**TG 18:0_38:7**

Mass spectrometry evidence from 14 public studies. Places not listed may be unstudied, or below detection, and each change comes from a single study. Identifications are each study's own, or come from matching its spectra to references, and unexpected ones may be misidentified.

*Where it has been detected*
* blood plasma (Homo sapiens) — 4 studies
* liver (Mus musculus) — 2 studies
* blood serum (Bos taurus) — 1 study
* blood serum (Homo sapiens) — 1 study
* umbilical cord blood plasma (Homo sapiens) — 1 study
* A549 cells (Homo sapiens) — 1 study
* liver tumor (Mus musculus) — 1 study
* blood plasma (Mus musculus) — 1 study
* white adipose tissue (Myotis lucifugus) — 1 study

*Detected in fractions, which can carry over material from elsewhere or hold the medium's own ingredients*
* SH-SY5Y cells, endolysosomes (Homo sapiens) — 1 study

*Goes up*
* plasma of mice bearing A375 human melanoma xenografts | long-chain triglyceride ketogenic diet vs control diet | 2× (n=11)
* plasma of mice bearing A375 human melanoma xenografts | LCT-MCT ketogenic diet vs control diet | 1.8× (n=10)
* plasma of mice bearing WM3000 human melanoma xenografts | long-chain triglyceride ketogenic diet vs control diet | 1.6× (n=12)
* plasma of mice bearing WM3000 human melanoma xenografts | LCT-MCT ketogenic diet vs control diet | 1.7× (n=12); this study has 4 more such comparisons
* bone marrow-derived macrophages from male C57BL/6J mice | TLR3 ligand (48 h) vs no ligand, both preloaded with acetylated LDL | 3.8× (n=4)
* bone marrow-derived macrophages from male C57BL/6J mice | TLR4 ligand (48 h) vs no ligand, both preloaded with acetylated LDL | 6× (n=4)
* bone marrow-derived macrophages from male C57BL/6J mice | TLR7 ligand (48 h) vs no ligand, both preloaded with acetylated LDL | 3.5× (n=4)
* liver of adult male C57BL/6N mice | high fat diet vs control diet, both PBS injected | 7.3× (n=4)